== Diaph2, Protein diaphanous homolog 2, Mus musculus [O70566] ==

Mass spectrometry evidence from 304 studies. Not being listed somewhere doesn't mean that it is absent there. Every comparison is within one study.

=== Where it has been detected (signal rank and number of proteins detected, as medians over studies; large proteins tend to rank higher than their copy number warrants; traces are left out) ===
- blood myeloid cells  rank 500 of 6000 (1 study)
- alveolar macrophages  rank 880 of 4000 (1 study)
- glomeruli  rank 1400 of 9700 (1 study)
- bone marrow inflammatory monocytes  rank 1200 of 6700 (1 study)
- preosteoclasts  rank 1300 of 5600 (1 study)
- cortical astrocytes  rank 1400 of 6500 (1 study)
- podocytes  rank 1500 of 5500 (2 studies, 1100 to 1800)
- thoracic aorta  rank 1800 of 7900 (1 study)
- kidney glomerulus  rank 2000 of 8800 (1 study)
- N9 microglia  rank 1700 of 6300 (1 study)
- cultured microglia  rank 1800 of 7000 (1 study)
- AML cells  rank 1600 of 5600 (1 study)
- spinal cord macrophages  rank 2000 of 8400 (1 study)
- thalamus  rank 2200 of 8800 (1 study)
- dorsal root ganglion macrophages  rank 1000 of 1900 (1 study)
- Hoxb8-derived macrophages  rank 1500 of 4300 (1 study)
- striatum  rank 1800 of 5700 (7 studies, 1000 to 4200)
- C2C12 cells  rank 2100 of 7200 (1 study)
- bone marrow-derived macrophages  rank 1900 of 6200 (7 studies, 670 to 3300)
- skin fibroblasts  rank 1800 of 5400 (1 study)
- Ba/F3 cells  rank 1800 of 4900 (1 study)
- lung  rank 2000 of 6300 (13 studies, middle half 1800 to 3400)
- lung neutrophils  rank 1600 of 4000 (2 studies, 1600 to 1700)
- forebrain  rank 2300 of 7600 (1 study)
- microglia  rank 2000 of 6100 (8 studies, middle half 1900 to 2100)
- bone marrow neutrophils  rank 1600 of 3800 (2 studies, 1300 to 2000)
- cortex  rank 2100 of 6700 (1 study)
- prefrontal cortex  rank 2100 of 6200 (3 studies, 1700 to 2300)
- diaphragm  rank 2100 of 6100 (1 study)
- bone marrow-derived dendritic cells  rank 1500 of 2900 (2 studies, 1300 to 1600)
- peritoneal macrophages  rank 2300 of 6800 (1 study)
- peritoneal exudate cells  rank 1900 of 4700 (1 study)
- stomach  rank 2500 of 7700 (3 studies, 2400 to 4200)
- lung tumor  rank 2100 of 5500 (1 study)
- peritoneal mast cells  rank 1900 of 4700 (1 study)
- E0771 cells  rank 2200 of 6000 (1 study)
- dentate gyrus granule cell layer  rank 1800 of 3700 (1 study)
- subcutaneous adipose tissue  rank 2700 of 8700 (1 study)
- peripheral nerve  rank 1600 of 2900 (1 study)
- bone marrow-derived dendritic cells (Mus musculus with Murine coronavirus)  rank 1500 of 2600 (1 study)
- cerebral cortex  rank 2500 of 6700 (8 studies, middle half 2300 to 2800)
- bone marrow monocytes  rank 1900 of 4100 (1 study)
- macrophages  rank 2200 of 5500 (2 studies, 1900 to 2500)
- induced regulatory T cells  rank 1900 of 3800 (1 study)
- NIH-3T3 cells  rank 2200 of 5300 (4 studies, 1100 to 2600)
- sciatic nerve  rank 2500 of 6400 (5 studies, 1200 to 3600)
- heart left ventricle  rank 2300 of 5100 (2 studies, 2200 to 2400)
- brain  rank 2500 of 6000 (23 studies, middle half 1700 to 3500)
- visceral adipose tissue  rank 2600 of 6300 (2 studies, 2400 to 2700)
- Hepa 1-6 cells  rank 2900 of 7800 (1 study)
- gastric epithelial cells  rank 2200 of 4400 (1 study)
- pancreas  rank 2800 of 7400 (2 studies, 2200 to 3400)
- aorta  rank 2200 of 4400 (3 studies, 2100 to 2300)
- naive CD4+ T cells  rank 2200 of 4200 (2 studies, 1900 to 2500)
- cultured hippocampal neurons  rank 2200 of 4400 (1 study)
- MH22a cells  rank 2700 of 6300 (1 study)
- colon epithelial cells  rank 2900 of 7300 (2 studies, 2100 to 3700)
- midbrain  rank 2400 of 5100 (1 study)
- fibroblasts  rank 3000 of 7900 (1 study)
- gonadal white adipocytes  rank 3000 of 7600 (1 study)
- ileum  rank 2100 of 3800 (2 studies, 770 to 3500)
- bEnd.3 cells  rank 2500 of 5300 (2 studies, 2200 to 2800)
- hippocampus  rank 2500 of 5200 (23 studies, middle half 2000 to 3200)
- immortalized bone marrow-derived macrophages  rank 2300 of 4300 (4 studies, 1500 to 3200)
- corpus callosum  rank 2500 of 5100 (2 studies, 1700 to 3300)
- lung adenocarcinoma cells  rank 2600 of 5500 (1 study)
- BMA3.1A7 cells  rank 2600 of 5500 (1 study)
- adipose tissue  rank 2900 of 6500 (1 study)
- colon  rank 3400 of 8800 (3 studies, 2300 to 5800)
- subcutaneous white adipose tissue  rank 2800 of 6100 (3 studies, 2500 to 3000)
- spinal cord neural stem cells  rank 2600 of 5400 (1 study)
- iKras PDAC cells  rank 2600 of 5100 (1 study)
- pericytes  rank 2600 of 5000 (1 study)
- gonadal adipose tissue  rank 2900 of 6400 (1 study)
- Hoxb8-derived neutrophils  rank 2300 of 3900 (1 study)
- bone marrow  rank 3200 of 7600 (2 studies, 3100 to 3300)
- epididymal white adipose tissue  rank 2900 of 6200 (3 studies, 2700 to 3000)
- spleen  rank 3200 of 7400 (6 studies, 3000 to 4800)
- embryonic stem cells  rank 3000 of 6700 (6 studies, 2100 to 5400)
- mesangial cells  rank 2200 of 3500 (1 study)
- testis  rank 3000 of 6600 (6 studies, 1200 to 4200)
- glomerulus  rank 2700 of 5100 (2 studies, 2600 to 2900)
- liver  rank 3000 of 6200 (30 studies, middle half 2600 to 3500)
- heart  rank 2700 of 4800 (7 studies, 2000 to 4800)
- ovary  rank 3200 of 6900 (2 studies, 1900 to 4600)
- large intestine  rank 3300 of 7300 (1 study)
- CLU177 cells  rank 2500 of 4100 (1 study)
- inhibitory forebrain neurons  rank 2400 of 3800 (1 study)
- B cells  rank 3400 of 7100 (2 studies, 2900 to 3900)
- lung fibroblasts  rank 3500 of 7100 (1 study)
- distal colon  rank 3200 of 6000 (1 study)
- MIN6 cells  rank 3800 of 8300 (1 study)
- immortalized macrophages  rank 2900 of 4900 (1 study)
- hippocampal CA pyramidal cell layer  rank 2500 of 3800 (1 study)
- blood basophils  rank 2500 of 3700 (1 study)
- brown adipose tissue  rank 3300 of 6000 (5 studies, 1300 to 3300)
- cytotoxic T cells  rank 3500 of 6800 (3 studies, 3200 to 4600)
- RAW264.7 cells  rank 3100 of 5300 (3 studies, 2100 to 3600)
- embryonic fibroblasts  rank 3500 of 6800 (10 studies, middle half 2600 to 4000)
- lineage-negative bone marrow cells  rank 2700 of 4000 (1 study)
- nucleus accumbens  rank 3200 of 5400 (1 study)
- hypothalamus  rank 3600 of 6700 (4 studies, 3200 to 4100)
- blood progenitor cells  rank 4000 of 8300 (1 study)
- proximal colon  rank 3400 of 5900 (1 study)
- forearm bone  rank 3600 of 6400 (1 study)
- tenocytes  rank 3600 of 6200 (1 study)
- liver sinusoidal endothelial cells  rank 3700 of 6500 (1 study)
- small intestine  rank 3300 of 5200 (1 study)
- IMG microglial cells  rank 4000 of 7700 (2 studies, 4000 to 4100)
- femur  rank 3600 of 6200 (1 study)
- paw skin  rank 3800 of 6900 (2 studies, 3700 to 4000)
- primary neurons  rank 4400 of 9200 (1 study)
- kidney  rank 3600 of 6000 (11 studies, middle half 3300 to 3800)
- right atrium  rank 3400 of 5500 (2 studies, 3100 to 3800)
- activated CD4+ T cells  rank 3300 of 4800 (1 study)
- brain endothelial cells  rank 4000 of 7200 (1 study)
- skeletal muscle  rank 3700 of 6200 (2 studies, 2700 to 4800)
- J774A.1 cells  rank 3700 of 5900 (1 study)
- Th17 cells  rank 3700 of 6000 (1 study)
- LM3 cells  rank 3600 of 5800 (1 study)
- colon epithelium (Mus musculus with Citrobacter rodentium)  rank 3900 of 6300 (1 study)
- hepatocytes  rank 4300 of 7700 (2 studies, 3600 to 5000)
- lymph node T cells  rank 4100 of 7000 (1 study)
- hippocampal neurons  rank 4200 of 7300 (2 studies, 3700 to 4800)
- LLC cells  rank 3700 of 5500 (1 study)
- CD8+ T cells  rank 4200 of 6800 (6 studies, 3600 to 4700)
- T cells  rank 4200 of 6800 (2 studies, 4200 to 4300)
- pelvis  rank 4000 of 6100 (1 study)
- activated B cells  rank 4500 of 7800 (2 studies, 4300 to 4800)
- pluripotent stem cells  rank 4300 of 7000 (1 study)
- CD4+ T cells  rank 4400 of 7100 (2 studies, 3800 to 4900)
- BV-2 cells  rank 4400 of 7100 (2 studies, 4200 to 4600)
- splenic red pulp macrophages  rank 4200 of 6400 (1 study)
- cortical neurons  rank 4400 of 7300 (2 studies, 3100 to 5800)
- Th2 cells  rank 4400 of 7100 (1 study)
- small cell lung cancer cells  rank 4000 of 5700 (1 study)
- pancreatic cancer cells  rank 4500 of 7100 (1 study)
- hepatoma cells  rank 5000 of 8600 (1 study)
- astrocytes  rank 4300 of 6200 (1 study)
- dorsal root ganglion  rank 5100 of 7900 (3 studies, 2100 to 5200)
- retina  rank 5000 of 7300 (1 study)
- spinal cord stem cell cultures  rank 5200 of 7700 (1 study)
- thymus  rank 5200 of 8000 (1 study)
- intestine  rank 5400 of 8000 (1 study)

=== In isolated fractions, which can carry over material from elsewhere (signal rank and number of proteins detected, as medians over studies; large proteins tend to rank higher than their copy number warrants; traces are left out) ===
- RAW264.7 cells, phagosomes  rank 500 of 2800 (1 study)
- lung, extracellular vesicles  rank 810 of 3600 (1 study)
- brain endothelial cells, extracellular vesicles  rank 1100 of 4900 (1 study)
- striatum, synaptosomes  rank 1700 of 7800 (1 study)
- bone marrow, cytoplasm  rank 1800 of 7300 (1 study)
- C2C12 cells, cytoplasm  rank 1800 of 6900 (1 study)
- cerebral cortex, synaptoneurosomes  rank 2200 of 8600 (1 study)

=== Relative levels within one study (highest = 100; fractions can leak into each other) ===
- podocytes 100, mesangial cells 30, glomerular endothelial cells 13
- cultured microglia 100, microglia 66, BV-2 cells 11
- lung 100, stomach 79, subcutaneous white adipose tissue 58, gonadal adipose tissue 58, down to liver 35

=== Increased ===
- activated vs naive, in primary B cells from mouse lymph nodes: 3.4× (n=3)
- anti-IgM (40 h) vs naive, in B cells purified from lymph nodes of adult C57BL/6 mice: 1.5× (n=3)
- anti-IgM + anti-CD40 (40 h) vs naive, in B cells purified from lymph nodes of adult C57BL/6 mice: 1.6× (n=3)
- anti-IgM + anti-CD40 + IL-4 (40 h) vs naive, in B cells purified from lymph nodes of adult C57BL/6 mice: 1.5× (n=3)
- anti-IgM + IL-4 (40 h) vs naive, in B cells purified from lymph nodes of adult C57BL/6 mice: 1.7× (n=3)
- Compound 27 Elovl1 inhibitor (5 days) vs vehicle, in cytoplasmic fraction of bone marrow cells from INR leukemic mice co-cultured with bone marrow endothelial cells: 1.7× (n=3)
- Compound 27 Elovl1 inhibitor (7 days) vs vehicle, in membrane fraction of bone marrow cells from INR leukemic mice co-cultured with bone marrow endothelial cells: 1.6× (n=3)
- 4 weeks vs 1 week of age, in brain of C57BL/6J mice: 1.9× (n=9)
- CD3/CD28 activation for 24 h vs non-stimulated, empty vector, in primary CD4+ T cells from mice transduced with an empty vector: 1.8× (n=4)
- CD3/CD28 activation for 48 h vs non-stimulated, empty vector, in primary CD4+ T cells from mice transduced with an empty vector: 1.9× (n=4)
- C. rodentium-attached vs non-attached cells, wild-type infection at 6 dpi, in EpCAM+ colonic epithelial cells sorted from distal colon of C57BL/6 mice: 1.6× (n=3)
- C. rodentium-attached vs non-attached cells, CRM12 infection at 6 dpi, in EpCAM+ colonic epithelial cells sorted from distal colon of C57BL/6 mice: 1.4× (n=3)
- 2i + LIF medium vs serum + LIF medium, in 46C mouse embryonic stem cells: 1.8× (n=2)
- Elp3 knockout vs control, both DMSO, in mouse EPP2 pancreatic cancer cells with doxycycline-induced Cas9: 1.5× (n=5)
- Elp3 knockout vs control, both with 50 nM rapamycin, in mouse EPP2 pancreatic cancer cells with doxycycline-induced Cas9: 1.5× (n=5)
- day 4 neutrophils vs day 0 progenitors, control cells, in neutrophils differentiated from mouse Hoxb8 cells for 4 days vs mouse Hoxb8 cell-derived progenitors, before differentiation: 5.3× (n=3)
- LPS (24 h) vs untreated, in wild type cells, in immortalized adult-derived mouse microglial (IMG) cells: 1.6× (n=3)
- Pam3CSK4 (100 ng/mL, 6 h) vs untreated, in immortalized bone-marrow-derived macrophages from mice: 4.9× (n=3)
- extracellular Kdo2-lipid A (1 ng/mL, 24 h) vs untreated, in immortalized bone-marrow-derived macrophages from mice: 5.6× (n=3)
- transfected Kdo2-lipid A (1 ng/mL, 24 h) vs untreated, in immortalized bone-marrow-derived macrophages from mice: 3.8× (n=3)
- Pam3CSK4 priming then transfected Kdo2-lipid A vs untreated, in immortalized bone-marrow-derived macrophages from mice: 5.7× (n=3)
- Pam3CSK4 priming then transfected lipid IVa vs untreated, in immortalized bone-marrow-derived macrophages from mice: 4× (n=3)
- 30% caloric restriction vs ad libitum feeding, both with vehicle, in kidney of adult male C57Bl6 mice: quantified only in restriction + vehicle (n=5)
- ethanol vs untreated, in Bbs4 knockout cells, in mouse kidney medullary (KM) cells: quantified only in Bbs4 KO EtOH (n=3)
- tirapazamine-resistant subline (kept in 5 µM tirapazamine) vs parental line, in mouse MH22a hepatoma cells: 1.3× (n=3)
- LPS vs untreated, in ROSA control knockout cells, in RAW264.7-Dox-Cas9 mouse macrophage cells with Cas9 induced by doxycycline: 1.6× (n=3)
- 4 weeks vs 1 week of age, in spleen of C57BL/6J mice: 1.6× (n=10)
- Mov10l1 conditional knockout vs littermate control, in testes of adult mice: 1.9× (n=5)
- NHWD870 (4 mg/kg, 3 weeks) vs untreated, in testis of six-week-old male C57 mice: 1.6× (n=3)

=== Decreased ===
- high-fat diet vs normal chow diet, in aorta arch of adult male Ldlr-/- mice: 4.6× (n=5)
- 24 h of epiblast-like cell induction vs untreated, in mouse embryonic stem cells (E14TG2a) differentiated towards epiblast-like cells: 1.6× (n=4)
- 48 h of epiblast-like cell induction vs untreated, in mouse embryonic stem cells (E14TG2a) differentiated towards epiblast-like cells: 2.5× (n=4)
- 72 h of epiblast-like cell induction vs untreated, in mouse embryonic stem cells (E14TG2a) differentiated towards epiblast-like cells: 1.7× (n=4)
- epiblast-like stem cells (72 h) vs 2iL ground state, in mouse E14Tg2a embryonic stem cells: quantified only in 2iL ground state (n=3)
- 2iL to serum/LIF for 1 day vs 2iL, in mouse E14Tg2a embryonic stem cells: quantified only in 2iL ground state (n=3)
- 2iL to serum/LIF for 3 days vs 2iL, in mouse E14Tg2a embryonic stem cells: quantified only in 2iL ground state (n=3)
- epiblast-like cells (48 h differentiation) vs naive embryonic stem cells, both wild type, in epiblast-like cells differentiated for 48 h from mouse J1 embryonic stem cells vs naive mouse J1 embryonic stem cells cultured in 2i/LIF: 1.6× (n=3)
- CGI-58 ASO vs control ASO, both on CDAHFD, in liver of mice fed a choline-deficient, L-amino acid-defined, high-fat diet: 1.6× (n=6)

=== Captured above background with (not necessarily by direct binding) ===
- PROX1 pull-down vs IgG control, in chromatin immunoprecipitates from formaldehyde-crosslinked liver of C57BL/6N mice: quantified only in PROX1 (n=4)

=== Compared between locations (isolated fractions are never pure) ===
- dentate gyrus granule cells vs CA pyramidal cells, in Mus musculus: 2.2× higher (n=2)
- kidney vs liver, ZT4, in Mus musculus nuclear extract: 1.7× lower (n=3)
- nucleus vs whole cell input, in mouse neural stem cells: 1.6× higher (n=4)
- pDC vs cDC2, in Mus musculus: 1.5× lower (n=4)
- podocytes vs endothelial cells, in Mus musculus: 7.4× higher (n=5)
- exosomes vs parental cell lysate, in Mus musculus T-cell blasts: quantified only in CD4 exosomes (n=3)

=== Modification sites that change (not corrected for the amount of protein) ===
- S69 phosphorylation (O70566): antimycin A vs untreated, both insulin-stimulated, in mouse 3T3-L1 adipocytes differentiated in culture: 3.6× lower (n=4)
- Y662 phosphotyrosine (O70566): Fgfr2 lacking exon 18 vs full-length Fgfr2, in mouse NMuMG mammary epithelial cells stably expressing the indicated construct: 3× higher (n=3)